# Uncharacterized protein At5g48480 (At5g48480) in Arabidopsis thaliana [Q9LV66]

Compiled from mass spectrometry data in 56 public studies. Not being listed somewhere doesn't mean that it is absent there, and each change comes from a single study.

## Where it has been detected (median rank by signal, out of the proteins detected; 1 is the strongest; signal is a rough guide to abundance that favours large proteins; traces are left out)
mature pollen  rank 210 of 3700 (1 study)
cell suspension culture  rank 260 of 4800 (1 study)
cultured cells  rank 250 of 3500 (3 studies, 39 to 570)
embryo  rank 190 of 1900 (1 study)
root  rank 1000 of 4800 (7 studies, 360 to 3300)
dry seed  rank 830 of 2800 (1 study)
shoot  rank 1100 of 4100 (6 studies, 250 to 1900)
leaf  rank 1000 of 2900 (10 studies, middle half 980 to 1600)
seedling  rank 1300 of 3900 (20 studies, middle half 920 to 1500)
leaf epidermis (Arabidopsis thaliana with Fusarium graminearum)  rank 1200 of 3600 (1 study)
whole plant  rank 1500 of 4800 (4 studies, 860 to 2600)
seed  rank 2100 of 7800 (1 study)
seedling (Arabidopsis thaliana with Actinacidiphila cocklensis)  rank 1300 of 2400 (1 study)
seedling (Arabidopsis thaliana with Actinacidiphila bryophytorum)  rank 1400 of 2400 (1 study)
rosette  rank 1600 of 3100 (4 studies, 900 to 2400)
leaf epidermis  rank 2100 of 3700 (1 study)

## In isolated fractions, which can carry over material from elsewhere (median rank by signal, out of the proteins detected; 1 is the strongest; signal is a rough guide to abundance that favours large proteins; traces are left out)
cell suspension culture, soluble fraction  rank 550 of 6000 (1 study)
seed, monosomes  rank 1400 of 6300 (1 study)

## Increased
dry seeds of Arabidopsis thaliana; YFP-AFP2 overexpression vs dwa1 dwa2 double mutant, both in dwa1 dwa2 background: 3.2× (n=3)
rosettes of Arabidopsis thaliana Col-0 plants grown in 12 h light/12 h dark; lhy cca1 mutant vs wild type, both at 15 min twilight: 1.5× (n=4)
seeds of Arabidopsis thaliana accession Cvi-0 vs seeds of Arabidopsis thaliana accession Col-0; Cvi-0 vs Col-0, imbibed seeds, monosomal fraction: 2× (n=3)
whole seedlings of Arabidopsis thaliana Col-0 grown 3 days in the dark; 48 h white light vs 0 h (etiolated): 2.2× (n=3)
whole seedlings of Arabidopsis thaliana Col-0 grown 3 days in the dark; 72 h white light vs 0 h (etiolated): 2.5× (n=3)
whole seedlings of Arabidopsis thaliana Col-0 grown 3 days in the dark; 96 h white light vs 0 h (etiolated): 3× (n=3)

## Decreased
leaves of hydroponically grown Arabidopsis thaliana plants carrying dexamethasone-inducible HvCKX2 (DEX:CKX); cold (5 °C, 7 days) in the dark vs 20 °C at standard light, both with dexamethasone: 2×
seeds of Arabidopsis thaliana accession Col-0; imbibed (48 h) vs after-ripened seeds, monosomal fraction: 3.6× (n=3)
seedlings of Arabidopsis thaliana Col-0; 150 mM NaCl for 2 days vs untreated, in Col-0: 1.7× (n=3)
whole Arabidopsis thaliana plants; var1-1 mutant vs wild type, under cold stress at 12 °C: 1.6× (n=3)
Arabidopsis thaliana Col-0 plants; nitrogen starvation vs control with nitrogen: 1.6× (n=4)
Arabidopsis thaliana plants; nitrogen starvation vs control with nitrogen, in atg5 knockout: 2× (n=4)
Arabidopsis thaliana plants; nitrogen starvation vs control with nitrogen, in atg7 knockout: 1.8× (n=4)
Arabidopsis thaliana plants; nitrogen starvation vs control with nitrogen, in atg8 nine-gene mutant: 1.9× (n=4)